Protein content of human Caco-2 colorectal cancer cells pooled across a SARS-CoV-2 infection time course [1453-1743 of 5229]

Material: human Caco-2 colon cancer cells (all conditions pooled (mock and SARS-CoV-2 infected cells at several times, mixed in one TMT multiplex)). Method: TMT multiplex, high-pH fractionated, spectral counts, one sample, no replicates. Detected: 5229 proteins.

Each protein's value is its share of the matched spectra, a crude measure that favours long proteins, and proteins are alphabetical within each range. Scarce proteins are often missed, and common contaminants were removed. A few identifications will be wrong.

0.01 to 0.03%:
gene name	accession	description
AACS	Q86V21	Acetoacetyl-CoA synthetase
AASDHPPT	Q9NRN7	L-aminoadipate-semialdehyde dehydrogenase-phosphopantetheinyl transferase
AASS	Q9UDR5	Alpha-aminoadipic semialdehyde synthase, mitochondrial
ABCC1	P33527	Multidrug resistance-associated protein 1
ACAA1	P09110	3-ketoacyl-CoA thiolase, peroxisomal
ACE2	Q9BYF1	Angiotensin-converting enzyme 2
ACOT7	O00154	Cytosolic acyl coenzyme A thioester hydrolase
ACP1	P24666	Low molecular weight phosphotyrosine protein phosphatase
ACSS2	Q9NR19	Acetyl-coenzyme A synthetase, cytoplasmic
AIMP2	Q13155	Aminoacyl tRNA synthase complex-interacting multifunctional protein 2
AKR7A2	O43488	Aflatoxin B1 aldehyde reductase member 2
ALDH3A2	P51648	Aldehyde dehydrogenase family 3 member A2
AMPD2	Q01433	AMP deaminase 2
AP1M2	Q9Y6Q5	AP-1 complex subunit mu-2
APOE	P02649	Apolipoprotein E
ARAP1	Q96P48	Arf-GAP with Rho-GAP domain, ANK repeat and PH domain-containing protein 1
ARF4	P18085	ADP-ribosylation factor 4
ARFGEF1	Q9Y6D6	Brefeldin A-inhibited guanine nucleotide-exchange protein 1
ARHGAP18	Q8N392	Rho GTPase-activating protein 18
ARHGEF16	Q5VV41	Rho guanine nucleotide exchange factor 16
ARL1	P40616	ADP-ribosylation factor-like protein 1
ATP1B1	P05026	Sodium/potassium-transporting ATPase subunit beta-1
ATP5IF1	Q9UII2	ATPase inhibitor, mitochondrial
ATRX	P46100	Transcriptional regulator ATRX
BAG2	O95816	BAG family molecular chaperone regulator 2
BAIAP2	Q9UQB8	BAR/IMD domain-containing adapter protein 2
BCAM	P50895	Basal cell adhesion molecule
BOP1	Q14137	Ribosome biogenesis protein BOP1
BRIX1	Q8TDN6	Ribosome biogenesis protein BRX1 homolog
BUB3	O43684	Mitotic checkpoint protein BUB3
CAPNS1	P04632	Calpain small subunit 1
CCAR1	Q8IX12	Cell division cycle and apoptosis regulator protein 1
CCDC124	Q96CT7	Coiled-coil domain-containing protein 124
CD55	P08174	Complement decay-accelerating factor
CDV3	Q9UKY7	Protein CDV3 homolog
CERT1	Q9Y5P4	Ceramide transfer protein
CHMP2A	O43633	Charged multivesicular body protein 2a
CHORDC1	Q9UHD1	Cysteine and histidine-rich domain-containing protein 1
CIAPIN1	Q6FI81	Anamorsin
CLASP2	O75122	CLIP-associating protein 2
CLPB	Q9H078	Mitochondrial disaggregase
CLTA	P09496	Clathrin light chain A
CLTB	P09497	Clathrin light chain B
CMBL	Q96DG6	Carboxymethylenebutenolidase homolog
CORO2A	Q92828	Coronin-2A
CPSF1	Q10570	Cleavage and polyadenylation specificity factor subunit 1
CPSF6	Q16630	Cleavage and polyadenylation specificity factor subunit 6
CRK	P46108	Adapter molecule crk
CSNK2A1	P68400	Casein kinase II subunit alpha
CSTF2	P33240	Cleavage stimulation factor subunit 2
CTNNBL1	Q8WYA6	Beta-catenin-like protein 1
CTSC	P53634	Dipeptidyl peptidase 1
CXADR	P78310	Coxsackievirus and adenovirus receptor
CYP2S1	Q96SQ9	Cytochrome P450 2S1
DCTPP1	Q9H773	dCTP pyrophosphatase 1
DDX47	Q9H0S4	Probable ATP-dependent RNA helicase DDX47
DENR	O43583	Density-regulated protein
DHRS11	Q6UWP2	Dehydrogenase/reductase SDR family member 11
DHX16	O60231	Pre-mRNA-splicing factor ATP-dependent RNA helicase DHX16
DHX29	Q7Z478	ATP-dependent RNA helicase DHX29
DHX36	Q9H2U1	ATP-dependent DNA/RNA helicase DHX36
DNAJA2	O60884	DnaJ homolog subfamily A member 2
DNAJA3	Q96EY1	DnaJ homolog subfamily A member 3, mitochondrial
DNAJC2	Q99543	DnaJ homolog subfamily C member 2
DNAJC9	Q8WXX5	DnaJ homolog subfamily C member 9
DUT	P33316	Deoxyuridine 5'-triphosphate nucleotidohydrolase, mitochondrial
EBNA1BP2	Q99848	Probable rRNA-processing protein EBP2
ECHDC1	Q9NTX5	Ethylmalonyl-CoA decarboxylase
EDF1	O60869	Endothelial differentiation-related factor 1
EFL1	Q7Z2Z2	Elongation factor-like GTPase 1
EHBP1L1	Q8N3D4	EH domain-binding protein 1-like protein 1
EIF3M	Q7L2H7	Eukaryotic translation initiation factor 3 subunit M
EIF4A2	Q14240	Eukaryotic initiation factor 4A-II
ELAC2	Q9BQ52	Zinc phosphodiesterase ELAC protein 2
ELOC	Q15369	Elongin-C
ENDOD1	O94919	Endonuclease domain-containing 1 protein
EPCAM	P16422	Epithelial cell adhesion molecule
EPS15	P42566	Epidermal growth factor receptor substrate 15
EPS15L1	Q9UBC2	Epidermal growth factor receptor substrate 15-like 1
ESD	P10768	S-formylglutathione hydrolase
EWSR1	Q01844	RNA-binding protein EWS
EXOC4	Q96A65	Exocyst complex component 4
EXOC5	O00471	Exocyst complex component 5
EXOC7	Q9UPT5	Exocyst complex component 7
FAF2	Q96CS3	FAS-associated factor 2
FAM98B	Q52LJ0	Protein FAM98B
FBXO2	Q9UK22	F-box only protein 2
FCHO2	Q0JRZ9	F-BAR domain only protein 2
FKBP8	Q14318	Peptidyl-prolyl cis-trans isomerase FKBP8
FNBP1L	Q5T0N5	Formin-binding protein 1-like
FRYL	O94915	Protein furry homolog-like
GALNT1	Q10472	Polypeptide N-acetylgalactosaminyltransferase 1
GBA1	P04062	Lysosomal acid glucosylceramidase
GBE1	Q04446	1,4-alpha-glucan-branching enzyme
GDA	Q9Y2T3	Guanine deaminase
GGT1	P19440	Glutathione hydrolase 1 proenzyme
GHITM	Q9H3K2	Growth hormone-inducible transmembrane protein
GIGYF2	Q6Y7W6	GRB10-interacting GYF protein 2
GNL1	P36915	Guanine nucleotide-binding protein-like 1
GNL3	Q9BVP2	Guanine nucleotide-binding protein-like 3
GOLIM4	O00461	Golgi integral membrane protein 4
GOLM1	Q8NBJ4	Golgi membrane protein 1
GOLPH3	Q9H4A6	Golgi phosphoprotein 3
GPD1	P21695	Glycerol-3-phosphate dehydrogenase [NAD(+)], cytoplasmic
GPS1	Q13098	COP9 signalosome complex subunit 1
GRB2	P62993	Growth factor receptor-bound protein 2
GRIPAP1	Q4V328	GRIP1-associated protein 1
GRSF1	Q12849	G-rich sequence factor 1
GSDME	O60443	Gasdermin-E
GTF2F1	P35269	General transcription factor IIF subunit 1
H1-0	P07305	Histone H1.0
HAT1	O14929	Histone acetyltransferase type B catalytic subunit
HEBP1	Q9NRV9	Heme-binding protein 1
HERC4	Q5GLZ8	Probable E3 ubiquitin-protein ligase HERC4
HPCAL1	P37235	Hippocalcin-like protein 1
HSPA14	Q0VDF9	Heat shock 70 kDa protein 14
HSPBP1	Q9NZL4	Hsp70-binding protein 1
IK	Q13123	Protein Red
ILVBL	A1L0T0	2-hydroxyacyl-CoA lyase 2
INPPL1	O15357	Phosphatidylinositol 3,4,5-trisphosphate 5-phosphatase 2
IPO4	Q8TEX9	Importin-4
ISOC1	Q96CN7	Isochorismatase domain-containing protein 1
ITCH	Q96J02	E3 ubiquitin-protein ligase Itchy homolog
ITGA6	P23229	Integrin alpha-6
ITPA	Q9BY32	Inosine triphosphate pyrophosphatase
KDM1A	O60341	Lysine-specific histone demethylase 1A
KDM3B	Q7LBC6	Lysine-specific demethylase 3B
KIF21A	Q7Z4S6	Kinesin-like protein KIF21A
KIF23	Q02241	Kinesin-like protein KIF23
KIF2A	O00139	Kinesin-like protein KIF2A
LAMP1	P11279	Lysosome-associated membrane glycoprotein 1
LIG1	P18858	DNA ligase 1
LIN7C	Q9NUP9	Protein lin-7 homolog C
LLGL2	Q6P1M3	LLGL scribble cell polarity complex component 2
LPCAT2	Q7L5N7	Lysophosphatidylcholine acyltransferase 2
LPP	Q93052	Lipoma-preferred partner
LYAR	Q9NX58	Cell growth-regulating nucleolar protein
M6PR	P20645	Cation-dependent mannose-6-phosphate receptor
MAGT1	Q9H0U3	Dolichyl-diphosphooligosaccharide--protein glycosyltransferase subunit MAGT1
MANF	P55145	Mesencephalic astrocyte-derived neurotrophic factor
MARK2	Q7KZI7	Serine/threonine-protein kinase MARK2
MAT2B	Q9NZL9	Methionine adenosyltransferase 2 subunit beta
MCAM	P43121	Cell surface glycoprotein MUC18
MDC1	Q14676	Mediator of DNA damage checkpoint protein 1
ME2	P23368	NAD-dependent malic enzyme, mitochondrial
MESD	Q14696	LRP chaperone MESD
MET	P08581	Hepatocyte growth factor receptor
METAP1	P53582	Methionine aminopeptidase 1
MGAM2	Q2M2H8	Probable maltase-glucoamylase 2
MIPEP	Q99797	Mitochondrial intermediate peptidase
MMS19	Q96T76	MMS19 nucleotide excision repair protein homolog
MPRIP	Q6WCQ1	Myosin phosphatase Rho-interacting protein
MRPL12	P52815	Large ribosomal subunit protein bL12m
MRPS22	P82650	Small ribosomal subunit protein mS22
MSI2	Q96DH6	RNA-binding protein Musashi homolog 2
MTAP	Q13126	S-methyl-5'-thioadenosine phosphorylase
MYDGF	Q969H8	Myeloid-derived growth factor
NAA25	Q14CX7	N-alpha-acetyltransferase 25, NatB auxiliary subunit
NBAS	A2RRP1	NBAS subunit of NRZ tethering complex
NCAPH	Q15003	Condensin complex subunit 2
NDUFA9	Q16795	NADH dehydrogenase [ubiquinone] 1 alpha subcomplex subunit 9, mitochondrial
NDUFB10	O96000	NADH dehydrogenase [ubiquinone] 1 beta subcomplex subunit 10
NDUFV1	P49821	NADH dehydrogenase [ubiquinone] flavoprotein 1, mitochondrial
NDUFV2	P19404	NADH dehydrogenase [ubiquinone] flavoprotein 2, mitochondrial
NF1	P21359	Neurofibromin
NFS1	Q9Y697	Cysteine desulfurase
NLN	Q9BYT8	Neurolysin, mitochondrial
NOC2L	Q9Y3T9	Nucleolar complex protein 2 homolog
NOP14	P78316	Nucleolar protein 14
NSFL1C	Q9UNZ2	NSFL1 cofactor p47
NT5C3A	Q9H0P0	Cytosolic 5'-nucleotidase 3A
NUP107	P57740	Nuclear pore complex protein Nup107
NUP50	Q9UKX7	Nuclear pore complex protein Nup50
NUP54	Q7Z3B4	Nucleoporin p54
OCIAD1	Q9NX40	OCIA domain-containing protein 1
OGT	O15294	UDP-N-acetylglucosamine--peptide N-acetylglucosaminyltransferase 110 kDa subunit
OSBPL3	Q9H4L5	Oxysterol-binding protein-related protein 3
PALM2AKAP2	Q9Y2D5	PALM2-AKAP2 fusion protein
PDCD10	Q9BUL8	Programmed cell death protein 10
PDHX	O00330	Pyruvate dehydrogenase protein X component, mitochondrial
PDIA5	Q14554	Protein disulfide-isomerase A5
PDLIM7	Q9NR12	PDZ and LIM domain protein 7
PDS5B	Q9NTI5	Sister chromatid cohesion protein PDS5 homolog B
PECR	Q9BY49	Peroxisomal trans-2-enoyl-CoA reductase
PFDN6	O15212	Prefoldin subunit 6
PGLS	O95336	6-phosphogluconolactonase
PGRMC2	O15173	Membrane-associated progesterone receptor component 2
PIR	O00625	Pirin
PITPNB	P48739	Phosphatidylinositol transfer protein beta isoform
PKN2	Q16513	Serine/threonine-protein kinase N2
PLCG1	P19174	1-phosphatidylinositol 4,5-bisphosphate phosphodiesterase gamma-1
PLIN2	Q99541	Perilipin-2
POLD1	P28340	DNA polymerase delta catalytic subunit
POLR1A	O95602	DNA-directed RNA polymerase I subunit RPA1
PON2	Q15165	Serum paraoxonase/arylesterase 2
PPCS	Q9HAB8	Phosphopantothenate--cysteine ligase
PPIF	P30405	Peptidyl-prolyl cis-trans isomerase F, mitochondrial
PPM1B	O75688	Protein phosphatase 1B
PPP1R7	Q15435	Protein phosphatase 1 regulatory subunit 7
PPP3CA	Q08209	Protein phosphatase 3 catalytic subunit alpha
PPP6C	O00743	Serine/threonine-protein phosphatase 6 catalytic subunit
PSAP	P07602	Prosaposin
PSIP1	O75475	PC4 and SFRS1-interacting protein
PSMB2	P49721	Proteasome subunit beta type-2
PSMB4	P28070	Proteasome subunit beta type-4
PSMD14	O00487	26S proteasome non-ATPase regulatory subunit 14
PSMD8	P48556	26S proteasome non-ATPase regulatory subunit 8
PSMD9	O00233	26S proteasome non-ATPase regulatory subunit 9
PTMA	P06454	Prothymosin alpha
PTPA	Q15257	Serine/threonine-protein phosphatase 2A activator
PTPN23	Q9H3S7	Tyrosine-protein phosphatase non-receptor type 23
QDPR	P09417	Dihydropteridine reductase
RAB8A	P61006	Ras-related protein Rab-8A
RANBP3	Q9H6Z4	Ran-binding protein 3
RAPH1	Q70E73	Ras-associated and pleckstrin homology domains-containing protein 1
RBM10	P98175	RNA-binding protein 10
RBM17	Q96I25	Splicing factor 45
RNF40	O75150	E3 ubiquitin-protein ligase BRE1B
ROCK1	Q13464	Rho-associated protein kinase 1
RPL27A	P46776	Large ribosomal subunit protein uL15
RPL29	P47914	Large ribosomal subunit protein eL29
RPL37A	P61513	Large ribosomal subunit protein eL43
RPL38	P63173	Large ribosomal subunit protein eL38
RPS23	P62266	Small ribosomal subunit protein uS12
RPS24	P62847	Small ribosomal subunit protein eS24
RPS26	P62854	Small ribosomal subunit protein eS26
RRM2	P31350	Ribonucleoside-diphosphate reductase subunit M2
RRP1B	Q14684	Ribosomal RNA processing protein 1 homolog B
RUFY1	Q96T51	RUN and FYVE domain-containing protein 1
S100A4	P26447	Protein S100-A4
SARNP	P82979	SAP domain-containing ribonucleoprotein
SCCPDH	Q8NBX0	Saccharopine dehydrogenase-like oxidoreductase
SCRN2	Q96FV2	Secernin-2
SEH1L	Q96EE3	Nucleoporin SEH1
SERPINB5	P36952	Serpin B5
SF3A2	Q15428	Splicing factor 3A subunit 2
SFXN3	Q9BWM7	Sideroflexin-3
SLC25A6	P12236	ADP/ATP translocase 3
SLC2A3	P11169	Solute carrier family 2, facilitated glucose transporter member 3
SLC7A5	Q01650	Large neutral amino acids transporter small subunit 1
SMARCA1	P28370	SWI/SNF-related matrix-associated actin-dependent regulator of chromatin subfamily A member 1
SNRNP40	Q96DI7	U5 small nuclear ribonucleoprotein 40 kDa protein
SNRPA1	P09661	U2 small nuclear ribonucleoprotein A'
SNRPB	P14678	Small nuclear ribonucleoprotein-associated proteins B and B'
SNRPB2	P08579	U2 small nuclear ribonucleoprotein B''
SNRPD3	P62318	Small nuclear ribonucleoprotein Sm D3
SNX9	Q9Y5X1	Sorting nexin-9
SORBS1	Q9BX66	Sorbin and SH3 domain-containing protein 1
SPR	P35270	Sepiapterin reductase
SRSF9	Q13242	Serine/arginine-rich splicing factor 9
SSH3	Q8TE77	Protein phosphatase Slingshot homolog 3
STAM	Q92783	Signal transducing adapter molecule 1
STIM1	Q13586	Stromal interaction molecule 1
STRN	O43815	Striatin
SYAP1	Q96A49	Synapse-associated protein 1
TBCB	Q99426	Tubulin-folding cofactor B
TBCD	Q9BTW9	Tubulin-specific chaperone D
TCEA1	P23193	Transcription elongation factor A protein 1
THOC5	Q13769	THO complex subunit 5
THYN1	Q9P016	Thymocyte nuclear protein 1
TMEM214	Q6NUQ4	Transmembrane protein 214
TOM1	O60784	Target of Myb1 membrane trafficking protein
TOR1AIP1	Q5JTV8	Torsin-1A-interacting protein 1
TPP1	O14773	Tripeptidyl-peptidase 1
TRA2B	P62995	Transformer-2 protein homolog beta
TRAM1	Q15629	Translocating chain-associated membrane protein 1
TRMT10C	Q7L0Y3	tRNA methyltransferase 10 homolog C
TSN	Q15631	Translin
TSNAX	Q99598	Translin-associated protein X
TUBG1	P23258	Tubulin gamma-1 chain
TXNDC12	O95881	Thioredoxin domain-containing protein 12
TXNDC17	Q9BRA2	Thioredoxin domain-containing protein 17
TXNL1	O43396	Thioredoxin-like protein 1
UBE2L3	P68036	Ubiquitin-conjugating enzyme E2 L3
UBE2N	P61088	Ubiquitin-conjugating enzyme E2 N
UBE2O	Q9C0C9	(E3-independent) E2 ubiquitin-conjugating enzyme
UCHL5	Q9Y5K5	Ubiquitin carboxyl-terminal hydrolase isozyme L5
UGT2A3	Q6UWM9	UDP-glucuronosyltransferase 2A3
USP15	Q9Y4E8	Ubiquitin carboxyl-terminal hydrolase 15
USP47	Q96K76	Ubiquitin carboxyl-terminal hydrolase 47
UTP14A	Q9BVJ6	U3 small nucleolar RNA-associated protein 14 homolog A
VAC14	Q08AM6	Protein VAC14 homolog
VASP	P50552	Vasodilator-stimulated phosphoprotein
VWA8	A3KMH1	von Willebrand factor A domain-containing protein 8
WASHC4	Q2M389	WASH complex subunit 4
WDFY1	Q8IWB7	WD repeat and FYVE domain-containing protein 1
WDR33	Q9C0J8	pre-mRNA 3' end processing protein WDR33
YES1	P07947	Tyrosine-protein kinase Yes
ZC3H18	Q86VM9	Zinc finger CCCH domain-containing protein 18
ZFR	Q96KR1	Zinc finger RNA-binding protein
ZMPSTE24	O75844	CAAX prenyl protease 1 homolog